## Oryza sativa CHI, Chalcone--flavanone isomerase [Q84T92]

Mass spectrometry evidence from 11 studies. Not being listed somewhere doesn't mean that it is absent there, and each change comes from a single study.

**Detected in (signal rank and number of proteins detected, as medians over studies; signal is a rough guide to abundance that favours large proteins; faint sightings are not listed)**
shoot (Oryza sativa with Rhizoctonia solani) | rank 210 of 4300 (1 study)
shoot | rank 230 of 4300 (1 study)
leaf | rank 450 of 4500 (8 studies, middle half 280 to 690)
seedling | rank 450 of 4200 (1 study)
seed | rank 640 of 6000 (1 study)
leaf (Oryza sativa with Schizotetranychus oryzae) | rank 190 of 510 (1 study)
leaf (Oryza sativa with Magnaporthe oryzae) | rank 700 of 2300 (1 study)
anther | rank 1000 of 1600 (1 study)

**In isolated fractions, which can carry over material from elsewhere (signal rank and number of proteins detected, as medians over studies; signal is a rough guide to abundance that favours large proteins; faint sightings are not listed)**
shoot, extracellular vesicles | rank 460 of 3900 (1 study)
shoot, extracellular vesicles (Oryza sativa with Rhizoctonia solani) | rank 500 of 3300 (1 study)

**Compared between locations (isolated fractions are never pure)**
seed vs leaf [Oryza sativa]: 1.6× higher (n=3)